AP2M1 – AP-2 complex subunit mu in Macaca fascicularis

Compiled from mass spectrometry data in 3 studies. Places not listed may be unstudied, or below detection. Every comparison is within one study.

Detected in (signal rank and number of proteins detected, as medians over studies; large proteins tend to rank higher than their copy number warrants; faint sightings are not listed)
- cerebral cortex | #220 of 5300 (1 study)
- spinal cord | #440 of 5200 (1 study)
- liver | #860 of 4300 (1 study)

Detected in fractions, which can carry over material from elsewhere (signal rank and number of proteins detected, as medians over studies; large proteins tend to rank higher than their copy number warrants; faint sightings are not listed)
- cerebral cortex, synaptosomes | #300 of 7900 (1 study)